== Trypanosoma cruzi Mevalonate kinase (C4B63_44g211) ==

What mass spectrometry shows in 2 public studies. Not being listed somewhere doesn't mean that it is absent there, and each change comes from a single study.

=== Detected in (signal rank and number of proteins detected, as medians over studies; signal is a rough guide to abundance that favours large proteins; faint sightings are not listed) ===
* trypomastigotes — no. 950 of 2300 (1 study)
* cultured cells — no. 1300 of 3200 (1 study)

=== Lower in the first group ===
* Trypanosoma cruzi Sylvio X10 metacyclic trypomastigotes purified from culture vs Trypanosoma cruzi Sylvio X10 epimastigotes from axenic culture | metacyclic trypomastigotes vs epimastigotes | 2.5x (n=4)
* Trypanosoma cruzi Sylvio X10 amastigotes purified from infected H9-C2 cardiomyocyte cultures vs Trypanosoma cruzi Sylvio X10 epimastigotes from axenic culture | amastigotes vs epimastigotes | 3.2x (n=4)
* Trypanosoma cruzi Sylvio X10 cell culture-derived trypomastigotes from infected H9-C2 cardiomyocyte cultures vs Trypanosoma cruzi Sylvio X10 epimastigotes from axenic culture | cell-derived trypomastigotes vs epimastigotes | 2.5x (n=4)